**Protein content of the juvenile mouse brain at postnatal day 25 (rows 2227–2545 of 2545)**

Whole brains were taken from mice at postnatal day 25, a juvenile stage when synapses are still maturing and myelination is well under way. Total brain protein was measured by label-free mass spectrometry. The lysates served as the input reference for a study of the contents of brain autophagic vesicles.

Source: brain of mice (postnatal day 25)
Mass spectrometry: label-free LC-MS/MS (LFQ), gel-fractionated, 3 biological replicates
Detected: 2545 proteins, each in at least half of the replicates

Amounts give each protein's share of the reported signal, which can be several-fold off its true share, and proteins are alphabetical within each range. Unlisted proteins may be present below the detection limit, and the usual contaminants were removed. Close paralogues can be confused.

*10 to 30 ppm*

| symbol | protein id | name |
| --- | --- | --- |
| Cyria | Q8BHZ0 | CYFIP-related Rac1 interactor A |

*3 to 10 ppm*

| symbol | protein id | protein name |
| --- | --- | --- |
| Abca3 | Q8R420 | Phospholipid-transporting ATPase ABCA3 |
| Abca9 | Q8K449 | ATP-binding cassette sub-family A member 9 |
| Ace | P09470 | Angiotensin-converting enzyme |
| Acp6 | Q8BP40 | Lysophosphatidic acid phosphatase type 6 |
| Agtpbp1 | Q641K1 | Cytosolic carboxypeptidase 1 |
| Aimp1 | P31230 | Aminoacyl tRNA synthase complex-interacting multifunctional protein 1 |
| Akap7 | Q7TN79 | A-kinase anchor protein 7 isoform gamma |
| Alg10b | Q3UGP8 | Dol-P-Glc:Glc(2)Man(9)GlcNAc(2)-PP-Dol alpha-1,2-glucosyltransferase |
| Amigo1 | Q80ZD8 | Amphoterin-induced protein 1 |
| Anapc1 | P53995 | Anaphase-promoting complex subunit 1 |
| Ankrd28 | Q505D1 | Serine/threonine-protein phosphatase 6 regulatory ankyrin repeat subunit A |
| Ano10 | Q8BH79 | Anoctamin-10 |
| Ano8 | Q6PB70 | Anoctamin-8 |
| Ap3s2 | Q8BSZ2 | AP-3 complex subunit sigma-2 |
| Apba2 | P98084 | Amyloid-beta A4 precursor protein-binding family A member 2 |
| Aplp1 | Q03157 | Amyloid beta precursor like protein 1 |
| Arf6 | P62331 | ADP-ribosylation factor 6 |
| Arfgap2 | Q99K28 | ADP-ribosylation factor GTPase-activating protein 2 |
| Arhgef9 | Q3UTH8 | Rho guanine nucleotide exchange factor 9 |
| Arpc1b | Q9WV32 | Actin-related protein 2/3 complex subunit 1B |
| Arpin | Q9D0A3 | Arpin |
| Atg3 | Q9CPX6 | Ubiquitin-like-conjugating enzyme ATG3 |
| Atpaf1 | Q811I0 | ATP synthase mitochondrial F1 complex assembly factor 1 |
| Becn1 | O88597 | Beclin-1 |
| Bltp3a | B2KF50 | Bridge-like lipid transfer protein family member 3A |
| Brinp2 | Q6DFY8 | BMP/retinoic acid-inducible neural-specific protein 2 |
| Brox | Q8K2Q7 | BRO1 domain-containing protein BROX |
| C2cd5 | Q7TPS5 | C2 domain-containing protein 5 |
| Camkk1 | Q8VBY2 | Calcium/calmodulin-dependent protein kinase kinase 1 |
| Capn1 | O35350 | Calpain-1 catalytic subunit |
| Capns1 | O88456 | Calpain small subunit 1 |
| Cbr3 | Q8K354 | Carbonyl reductase [NADPH] 3 |
| Cbr4 | Q91VT4 | 3-oxoacyl-[acyl-carrier-protein] reductase |
| Ccdc51 | Q3URS9 | Mitochondrial potassium channel |
| Ccny | Q8BGU5 | Cyclin-Y |
| Cdk16 | Q04735 | Cyclin-dependent kinase 16 |
| Cdk5r2 | O35926 | Cyclin-dependent kinase 5 activator 2 |
| Cenpv | Q9CXS4 | Centromere protein V |
| Cep192 | E9Q4Y4 | Centrosomal protein 192 |
| Chgb | P16014 | Secretogranin-1 |
| Chkb | O55229 | Choline/ethanolamine kinase |
| Cmip | Q9D486 | C-Maf-inducing protein |
| Cmtm4 | Q8CJ61 | CKLF-like MARVEL transmembrane domain-containing protein 4 |
| Cnnm3 | Q32NY4 | Metal transporter CNNM3 |
| Commd10 | Q8JZY2 | COMM domain-containing protein 10 |
| Cops7a | Q9CZ04 | COP9 signalosome complex subunit 7a |
| Cops7b | Q8BV13 | COP9 signalosome complex subunit 7b |
| Cplx3 | Q8R1B5 | Complexin-3 |
| Crbn | Q8C7D2 | Protein cereblon |
| Creld1 | Q91XD7 | Protein disulfide isomerase Creld1 |
| Csmd3 | Q80T79 | CUB and sushi domain-containing protein 3 |
| Csnk1a1 | Q8BK63 | Casein kinase I isoform alpha |
| Csnk2b | P67871 | Casein kinase II subunit beta |
| Cyth1 | Q9QX11 | Cytohesin-1 |
| Dctn5 | Q9QZB9 | Dynactin subunit 5 |
| Dctn6 | Q9WUB4 | Dynactin subunit 6 |
| Ddhd2 | Q80Y98 | Triacylglycerol hydrolase DDHD2 |
| Ddi2 | A2ADY9 | Protein DDI1 homolog 2 |
| Ddrgk1 | Q80WW9 | DDRGK domain-containing protein 1 |
| Ddx42 | Q810A7 | ATP-dependent RNA helicase DDX42 |
| Dhrs7b | Q99J47 | Dehydrogenase/reductase SDR family member 7B |
| Dis3l2 | Q8CI75 | DIS3-like exonuclease 2 |
| Disp2 | Q8CIP5 | Protein dispatched homolog 2 |
| Dnaja4 | Q9JMC3 | DnaJ homolog subfamily A member 4 |
| Dnajb12 | Q9QYI4 | DnaJ homolog subfamily B member 12 |
| Dnajc7 | Q9QYI3 | DnaJ homolog subfamily C member 7 |
| Dner | Q8JZM4 | Delta and Notch-like epidermal growth factor-related receptor |
| Dpy19l1 | A6X919 | Protein C-mannosyl-transferase DPY19L1 |
| Efr3a | Q8BG67 | Protein EFR3 homolog A |
| Eif3f | Q9DCH4 | Eukaryotic translation initiation factor 3 subunit F |
| Eif3i | Q9QZD9 | Eukaryotic translation initiation factor 3 subunit I |
| Eif4a3 | Q91VC3 | Eukaryotic initiation factor 4A-III |
| Elfn1 | Q8C8T7 | Protein ELFN1 |
| Elmod1 | Q3V1U8 | ELMO domain-containing protein 1 |
| Elp1 | Q7TT37 | Elongator complex protein 1 |
| Esyt2 | Q3TZZ7 | Extended synaptotagmin-2 |
| Ethe1 | Q9DCM0 | Persulfide dioxygenase ETHE1, mitochondrial |
| Fam114a2 | Q8VE88 | Protein FAM114A2 |
| Fam136a | Q9CR98 | Protein FAM136A |
| Fam177a1 | Q8BR63 | Protein FAM177A1 |
| Fam185a | Q7TPD2 | Protein FAM185A |
| Fcsk | Q7TMC8 | L-fucose kinase |
| Fhl1 | P97447 | Four and a half LIM domains protein 1 |
| Fn3krp | Q8K274 | Ketosamine-3-kinase |
| Fnbp1l | Q8K012 | Formin-binding protein 1-like |
| Fryl | F8VQ05 | FRY like transcription coactivator |
| Gabra2 | P26048 | Gamma-aminobutyric acid receptor subunit alpha-2 |
| Gcat | O88986 | 2-amino-3-ketobutyrate coenzyme A ligase, mitochondrial |
| Gdpd5 | Q640M6 | Glycerophosphodiester phosphodiesterase domain-containing protein 5 |
| Gfm2 | Q8R2Q4 | Ribosome-releasing factor 2, mitochondrial |
| Gfod1 | Q3UHD2 | Glucose-fructose oxidoreductase domain-containing protein 1 |
| Gmppb | Q8BTZ7 | Mannose-1-phosphate guanylyltransferase catalytic subunit beta |
| Gmpr | Q9DCZ1 | GMP reductase 1 |
| Gnal | Q8CGK7 | Guanine nucleotide-binding protein G(olf) subunit alpha |
| Gpsm1 | Q6IR34 | G-protein-signaling modulator 1 |
| Gpt | Q8QZR5 | Alanine aminotransferase 1 |
| Gpx1 | P11352 | Glutathione peroxidase 1 |
| Grid1 | Q61627 | Glutamate receptor ionotropic, delta-1 |
| Gss | P51855 | Glutathione synthetase |
| H1-3 | P43277 | Histone H1.3 |
| Hdhd2 | Q3UGR5 | Haloacid dehalogenase-like hydrolase domain-containing protein 2 |
| Herc4 | Q6PAV2 | Probable E3 ubiquitin-protein ligase HERC4 |
| Hm13 | Q9D8V0 | Signal peptide peptidase |
| Hnrnpll | Q921F4 | Heterogeneous nuclear ribonucleoprotein L-like |
| Hspg2 | Q05793 | Basement membrane-specific heparan sulfate proteoglycan core protein |
| Igbp1 | Q61249 | Immunoglobulin-binding protein 1 |
| Igsf9b | E9PZ19 | Protein turtle homolog B |
| Il1rapl1 | P59823 | Interleukin-1 receptor accessory protein-like 1 |
| Iqgap2 | Q3UQ44 | Ras GTPase-activating-like protein IQGAP2 |
| Iscu | Q9D7P6 | Iron-sulfur cluster assembly enzyme ISCU |
| Itm2c | Q91VK4 | Integral membrane protein 2C |
| Katnal1 | Q8K0T4 | Katanin p60 ATPase-containing subunit A-like 1 |
| Kif21b | Q9QXL1 | Kinesin-like protein KIF21B |
| Kras | P32883 | GTPase KRas |
| Lactb | Q9EP89 | Serine beta-lactamase-like protein LACTB, mitochondrial |
| Lama4 | P97927 | Laminin subunit alpha-4 |
| Lclat1 | Q3UN02 | Lysocardiolipin acyltransferase 1 |
| Lemd3 | Q9WU40 | Inner nuclear membrane protein Man1 |
| Lgi2 | Q8K4Z0 | Leucine-rich repeat LGI family member 2 |
| Lias | Q99M04 | Lipoyl synthase, mitochondrial |
| Lpcat1 | Q3TFD2 | Lysophosphatidylcholine acyltransferase 1 |
| Lpgat1 | Q91YX5 | Acyl-CoA:lysophosphatidylglycerol acyltransferase 1 |
| Lrfn1 | Q2WF71 | Leucine-rich repeat and fibronectin type III domain-containing protein 1 |
| Lrfn4 | Q80XU8 | Leucine-rich repeat and fibronectin type-III domain-containing protein 4 |
| Lrfn5 | Q8BXA0 | Leucine-rich repeat and fibronectin type-III domain-containing protein 5 |
| Lrpap1 | P55302 | Alpha-2-macroglobulin receptor-associated protein |
| Lrrc40 | Q9CRC8 | Leucine-rich repeat-containing protein 40 |
| Lrrtm1 | Q8K377 | Leucine-rich repeat transmembrane neuronal protein 1 |
| Lyst | P97412 | Lysosomal-trafficking regulator |
| Lztfl1 | Q9JHQ5 | Leucine zipper transcription factor-like protein 1 |
| Man2a2 | Q8BRK9 | Alpha-mannosidase 2x |
| Map2k6 | P70236 | Dual specificity mitogen-activated protein kinase kinase 6 |
| Map3k4 | O08648 | Mitogen-activated protein kinase kinase kinase 4 |
| Map3k5 | O35099 | Mitogen-activated protein kinase kinase kinase 5 |
| Mark3 | Q03141 | MAP/microtubule affinity-regulating kinase 3 |
| Mark4 | Q8CIP4 | MAP/microtubule affinity-regulating kinase 4 |
| Mast1 | Q9R1L5 | Microtubule-associated serine/threonine-protein kinase 1 |
| Mavs | Q8VCF0 | Mitochondrial antiviral-signaling protein |
| Mboat2 | Q8R3I2 | Membrane-bound glycerophospholipid O-acyltransferase 2 |
| Mcat | Q8R3F5 | Malonyl-CoA-acyl carrier protein transacylase, mitochondrial |
| Mef2d | Q63943 | Myocyte-specific enhancer factor 2D |
| Mertk | Q60805 | Tyrosine-protein kinase Mer |
| Metap2 | O08663 | Methionine aminopeptidase 2 |
| Mon1a | Q6PDG8 | Vacuolar fusion protein MON1 homolog A |
| Mrps2 | Q924T2 | Small ribosomal subunit protein uS2m |
| Mrps5 | Q99N87 | Small ribosomal subunit protein uS5m |
| Mta1 | Q8K4B0 | Metastasis-associated protein MTA1 |
| Mtfr1l | Q9CWE0 | Mitochondrial fission regulator 1-like |
| Mtmr12 | Q80TA6 | Myotubularin-related protein 12 |
| Myg1 | Q9JK81 | MYG1 exonuclease |
| Naa25 | Q8BWZ3 | N-alpha-acetyltransferase 25, NatB auxiliary subunit |
| Nars2 | Q8BGV0 | Asparaginyl-tRNA synthetase |
| Nbas | E9Q411 | Neuroblastoma amplified sequence |
| Ncald | Q91X97 | Neurocalcin-delta |
| Ncoa7 | Q6DFV7 | Nuclear receptor coactivator 7 |
| Ndufa13 | Q9ERS2 | NADH dehydrogenase [ubiquinone] 1 alpha subcomplex subunit 13 |
| Ndufa2 | Q9CQ75 | NADH dehydrogenase [ubiquinone] 1 alpha subcomplex subunit 2 |
| Ndufaf1 | Q9CWX2 | Complex I intermediate-associated protein 30, mitochondrial |
| Ndufs5 | Q99LY9 | NADH dehydrogenase [ubiquinone] iron-sulfur protein 5 |
| Nif3l1 | Q9EQ80 | NIF3-like protein 1 |
| Nlgn1 | Q99K10 | Neuroligin-1 |
| Nol3 | Q9D1X0 | Nucleolar protein 3 |
| Nono | Q99K48 | Non-POU domain-containing octamer-binding protein |
| Nt5c2 | Q3V1L4 | Cytosolic purine 5'-nucleotidase |
| Nudcd3 | Q8R1N4 | NudC domain-containing protein 3 |
| Nup188 | Q6ZQH8 | Nucleoporin NUP188 |
| Nup54 | Q8BTS4 | Nuclear pore complex protein Nup54 |
| Nyap2 | Q8BM65 | Neuronal tyrosine-phosphorylated phosphoinositide-3-kinase adapter 2 |
| Ophn1 | Q99J31 | Oligophrenin-1 |
| Osbpl2 | Q8BX94 | Oxysterol-binding protein-related protein 2 |
| Osbpl6 | Q8BXR9 | Oxysterol-binding protein-related protein 6 |
| Pacs2 | Q3V3Q7 | Phosphofurin acidic cluster sorting protein 2 |
| Pafah1b3 | Q61205 | Platelet-activating factor acetylhydrolase IB subunit alpha1 |
| Pank4 | Q80YV4 | 4'-phosphopantetheine phosphatase |
| Papss1 | Q60967 | Bifunctional 3'-phosphoadenosine 5'-phosphosulfate synthase 1 |
| Pcdh10 | E9PXQ7 | Protocadherin 10 |
| Pcp4l1 | Q6W8Q3 | Purkinje cell protein 4-like protein 1 |
| Pde12 | Q3TIU4 | 2',5'-phosphodiesterase 12 |
| Pde4a | O89084 | 3',5'-cyclic-AMP phosphodiesterase 4A |
| Pgrmc2 | Q80UU9 | Membrane-associated progesterone receptor component 2 |
| Phaf1 | Q922R1 | Phagosome assembly factor 1 |
| Phkb | Q7TSH2 | Phosphorylase b kinase regulatory subunit beta |
| Pi4k2a | Q2TBE6 | Phosphatidylinositol 4-kinase type 2-alpha |
| Pigt | Q8BXQ2 | GPI-anchor transamidase component PIGT |
| Pik3c3 | Q6PF93 | Phosphatidylinositol 3-kinase catalytic subunit type 3 |
| Pik3cb | Q8BTI9 | Phosphatidylinositol 4,5-bisphosphate 3-kinase catalytic subunit beta isoform |
| Pip4k2c | Q91XU3 | Phosphatidylinositol 5-phosphate 4-kinase type-2 gamma |
| Pip4p1 | Q3TWL2 | Type 1 phosphatidylinositol 4,5-bisphosphate 4-phosphatase |
| Plcb3 | P51432 | 1-phosphatidylinositol 4,5-bisphosphate phosphodiesterase beta-3 |
| Plpbp | Q9Z2Y8 | Pyridoxal phosphate homeostasis protein |
| Plxna3 | P70208 | Plexin-A3 |
| Pomgnt2 | Q8BW41 | Protein O-linked-mannose beta-1,4-N-acetylglucosaminyltransferase 2 |
| Ppfia4 | B8QI36 | Liprin-alpha 4 |
| Ppip5k1 | A2ARP1 | Inositol hexakisphosphate and diphosphoinositol-pentakisphosphate kinase 1 |
| Ppox | P51175 | Protoporphyrinogen oxidase |
| Ppp1r12c | Q3UMT1 | Protein phosphatase 1 regulatory subunit 12C |
| Ppp1r13b | Q62415 | Apoptosis-stimulating of p53 protein 1 |
| Ppp2r2d | Q925E7 | Serine/threonine-protein phosphatase 2A 55 kDa regulatory subunit B delta isoform |
| Prom1 | O54990 | Prominin-1 |
| Psmb3 | Q9R1P1 | Proteasome subunit beta type-3 |
| Psmd9 | Q9CR00 | 26S proteasome non-ATPase regulatory subunit 9 |
| Ptma | P26350 | Prothymosin alpha |
| Ptprr | Q62132 | Receptor-type tyrosine-protein phosphatase R |
| Ptrh2 | Q8R2Y8 | Peptidyl-tRNA hydrolase 2, mitochondrial |
| Qki | Q9QYS9 | KH domain-containing RNA-binding protein QKI |
| Rab27b | Q99P58 | Ras-related protein Rab-27B |
| Rabgef1 | Q9JM13 | Rab5 GDP/GTP exchange factor |
| Ralbp1 | Q62172 | RalA-binding protein 1 |
| Ranbp6 | Q8BIV3 | Ran-binding protein 6 |
| Rapgef1 | Q3UHC1 | CRK SH3-binding GNRP |
| Rapgef4 | Q9EQZ6 | Rap guanine nucleotide exchange factor 4 |
| Rasa3 | Q60790 | Ras GTPase-activating protein 3 |
| Rbx1 | P62878 | E3 ubiquitin-protein ligase RBX1 |
| Rdh13 | Q8CEE7 | Retinol dehydrogenase 13 |
| Reep2 | Q8VCD6 | Receptor expression-enhancing protein 2 |
| Robo1 | O89026 | Roundabout homolog 1 |
| Rpl13 | P47963 | Large ribosomal subunit protein eL13 |
| Rpl18 | P35980 | Large ribosomal subunit protein eL18 |
| Rpl28 | P41105 | Large ribosomal subunit protein eL28 |
| Rpl3 | P27659 | Large ribosomal subunit protein uL3 |
| Rps15a | P62245 | Small ribosomal subunit protein uS8 |
| Rps2 | P25444 | Small ribosomal subunit protein uS5 |
| Rps27/Rps27l | Q6ZWU9 | Small ribosomal subunit protein eS27 |
| Rps4x | P62702 | Small ribosomal subunit protein eS4 |
| Sec23ip | Q6NZC7 | SEC23-interacting protein |
| Setd3 | Q91WC0 | Actin-histidine N-methyltransferase |
| Setd7 | Q8VHL1 | Histone-lysine N-methyltransferase SETD7 |
| Sez6 | Q7TSK2 | Seizure protein 6 |
| Sf3b1 | Q99NB9 | Splicing factor 3B subunit 1 |
| Sgtb | Q8VD33 | Small glutamine-rich tetratricopeptide repeat-containing protein beta |
| Sh3bgrl2 | Q8BG73 | SH3 domain-binding glutamic acid-rich-like protein 2 |
| Sh3bgrl3 | Q91VW3 | SH3 domain-binding glutamic acid-rich-like protein 3 |
| Sh3gl3 | Q62421 | Endophilin-A3 |
| Sh3pxd2a | O89032 | SH3 and PX domain-containing protein 2A |
| Shoc2 | O88520 | Leucine-rich repeat protein SHOC-2 |
| Skic2 | Q6NZR5 | Superkiller complex protein 2 |
| Skic3 | F8VPK0 | Superkiller complex protein 3 |
| Slc12a9 | Q99MR3 | Solute carrier family 12 member 9 |
| Slc18a2 | Q8BRU6 | Synaptic vesicular amine transporter |
| Slc20a1 | Q61609 | Sodium-dependent phosphate transporter 1 |
| Slc24a3 | Q99PD7 | Sodium/potassium/calcium exchanger 3 |
| Slc25a10 | Q9QZD8 | Mitochondrial dicarboxylate carrier |
| Slc25a33 | Q3TZX3 | Solute carrier family 25 member 33 |
| Slc35b2 | Q91ZN5 | Adenosine 3'-phospho 5'-phosphosulfate transporter 1 |
| Slc39a6 | Q8C145 | Zinc transporter ZIP6 |
| Slc43a2 | Q8CGA3 | Large neutral amino acids transporter small subunit 4 |
| Slc7a1 | Q09143 | High affinity cationic amino acid transporter 1 |
| Slitrk1 | Q810C1 | SLIT and NTRK-like protein 1 |
| Smarcd1 | Q61466 | SWI/SNF-related matrix-associated actin-dependent regulator of chromatin subfamily D member 1 |
| Smarce1 | O54941 | SWI/SNF-related matrix-associated actin-dependent regulator of chromatin subfamily E member 1 |
| Snrk | Q8VDU5 | SNF-related serine/threonine-protein kinase |
| Sord | Q64442 | Sorbitol dehydrogenase |
| Spock2 | Q9ER58 | Testican-2 |
| Srm | Q64674 | Spermidine synthase |
| Ssb | P32067 | Lupus La protein homolog |
| Stub1 | Q9WUD1 | E3 ubiquitin-protein ligase CHIP |
| Sun1 | Q9D666 | SUN domain-containing protein 1 |
| Syt5 | Q9R0N5 | Synaptotagmin-5 |
| Tbc1d17 | Q8BYH7 | TBC1 domain family member 17 |
| Tbce | Q8CIV8 | Tubulin-specific chaperone E |
| Tbck | Q8BM85 | TBC domain-containing protein kinase-like protein |
| Tecpr2 | Q3UH45 | Tectonin beta-propeller repeat containing 2 |
| Tial1 | P70318 | Nucleolysin TIAR |
| Timmdc1 | Q8BUY5 | Complex I assembly factor TIMMDC1, mitochondrial |
| Tiprl | Q8BH58 | TIP41-like protein |
| Tjp1 | P39447 | Tight junction protein 1 |
| Tmem47 | Q9JJG6 | Transmembrane protein 47 |
| Tmem68 | Q9D850 | DGAT1/2-independent enzyme synthesizing storage lipids |
| Tmem87a | Q8BXN9 | Transmembrane protein 87A |
| Tnpo1 | Q8BFY9 | Transportin-1 |
| Tor1aip1 | Q921T2 | Torsin-1A-interacting protein 1 |
| Tpm4 | Q6IRU2 | Tropomyosin alpha-4 chain |
| Trhde | Q8K093 | Thyrotropin-releasing hormone-degrading ectoenzyme |
| Tsc22d2 | E9Q7M2 | TSC22 domain family protein 2 |
| Ttc1 | Q91Z38 | Tetratricopeptide repeat protein 1 |
| Txndc5 | Q91W90 | Thioredoxin domain-containing protein 5 |
| Uap1l1 | Q3TW96 | UDP-N-acetylhexosamine pyrophosphorylase-like protein 1 |
| Uba3 | Q8C878 | NEDD8-activating enzyme E1 catalytic subunit |
| Ubac1 | Q8VDI7 | Ubiquitin-associated domain-containing protein 1 |
| Ube2v1 | Q9CZY3 | Ubiquitin-conjugating enzyme E2 variant 1 |
| Ube3b | Q9ES34 | Ubiquitin-protein ligase E3B |
| Ube4a | E9Q735 | Ubiquitin conjugation factor E4 A |
| Ubqln4 | Q99NB8 | Ubiquilin-4 |
| Ubr3 | Q5U430 | E3 ubiquitin-protein ligase UBR3 |
| Ubxn4 | Q8VCH8 | UBX domain-containing protein 4 |
| Unc5a | Q8K1S4 | Netrin receptor UNC5A |
| Upf2 | A2AT37 | Regulator of nonsense transcripts 2 |
| Usp4 | P35123 | Ubiquitin carboxyl-terminal hydrolase 4 |
| Usp46 | P62069 | Ubiquitin carboxyl-terminal hydrolase 46 |
| Vipas39 | Q8BGQ1 | Spermatogenesis-defective protein 39 homolog |
| Vps35l | Q8BWQ6 | VPS35 endosomal protein-sorting factor-like |
| Vps37b | Q8R0J7 | Vacuolar protein sorting-associated protein 37B |
| Vps8 | Q0P5W1 | Vacuolar protein sorting-associated protein 8 homolog |
| Vta1 | Q9CR26 | Vacuolar protein sorting-associated protein VTA1 homolog |
| Wdr26 | Q8C6G8 | WD repeat-containing protein 26 |
| Wdr54 | Q9R0D8 | WD repeat-containing protein 54 |
| Wdr81 | Q5ND34 | WD repeat-containing protein 81 |
| Xpo5 | Q924C1 | Exportin-5 |
| Ybx1 | P62960 | Y-box-binding protein 1 |
| Ythdf3/Ythdf1 | Q8BYK6 | YTH domain-containing family protein 3 |
| Zdhhc5 | Q8VDZ4 | Palmitoyltransferase ZDHHC5 |
| Zer1 | Q80ZJ6 | Protein zer-1 homolog |
| Zmpste24 | Q80W54 | CAAX prenyl protease 1 homolog |
| Zyg11b | Q3UFS0 | Protein zyg-11 homolog B |

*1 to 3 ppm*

| gene name | accession | name |
| --- | --- | --- |
| Atpaf2 | Q91YY4 | ATP synthase mitochondrial F1 complex assembly factor 2 |
| Cdkn1b | P46414 | Cyclin-dependent kinase inhibitor 1B |
| Chga | P26339 | Chromogranin-A |
| Cit | P49025 | Citron Rho-interacting kinase |
| Clstn3 | Q99JH7 | Calsyntenin-3 |
| Fam120c | Q8C3F2 | Constitutive coactivator of PPAR-gamma-like protein 2 |
| Lifr | P42703 | Leukemia inhibitory factor receptor |
| Nck1 | Q99M51 | SH2/SH3 adapter protein Nck1 |
| Pabpn1 | Q8CCS6 | Polyadenylate-binding protein 2 |
| Pptc7 | Q6NVE9 | Protein phosphatase PTC7 homolog |
| Scfd2 | Q8BTY8 | Sec1 family domain-containing protein 2 |
| Slc15a2 | Q9ES07 | Solute carrier family 15 member 2 |
| Spock1/Spock3 | Q62288 | Testican-1 |
| Ubxn1 | Q922Y1 | UBX domain-containing protein 1 |